**Pseudomonas aeruginosa nadB – L-aspartate oxidase**

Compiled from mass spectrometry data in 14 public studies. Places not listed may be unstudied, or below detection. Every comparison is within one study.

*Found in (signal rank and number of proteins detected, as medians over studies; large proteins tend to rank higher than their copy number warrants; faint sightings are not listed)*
cultured cells (Pseudomonas aeruginosa with Pseudomonas phage WCHPA-P1) — rank 870 of 3400 (1 study)
cultured cells (Pseudomonas aeruginosa with Pseudomonas phage phiKZ) — rank 1200 of 3000 (2 studies, 900 to 1500)
cultured cells — rank 1500 of 2900 (12 studies, middle half 1300 to 1600)

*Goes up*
Pseudomonas aeruginosa cultured in LB medium to early stationary phase | oxaborole-resistant mutant 10 vs wild type | 1.5-fold (n=4)